Title: Na+/H+ antiporter (SAUSA300_0617), Staphylococcus aureus

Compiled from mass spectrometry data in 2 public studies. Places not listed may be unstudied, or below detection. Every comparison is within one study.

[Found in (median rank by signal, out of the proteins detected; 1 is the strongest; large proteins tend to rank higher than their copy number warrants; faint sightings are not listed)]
- cultured cells	no. 830 of 1600 (2 studies, 600 to 1100)

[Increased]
- growth on bovine serum vs growth on BHI [Staphylococcus aureus JE2 (MRSA) cultures grown on agar]: 4.8-fold (n=5)
- growth in milk vs growth on BHI [Staphylococcus aureus JE2 (MRSA) cultures grown on agar]: 2.1-fold (n=5)

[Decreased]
- growth in milk vs growth on bovine serum [Staphylococcus aureus JE2 (MRSA) cultures grown on agar]: 2.1-fold (n=5)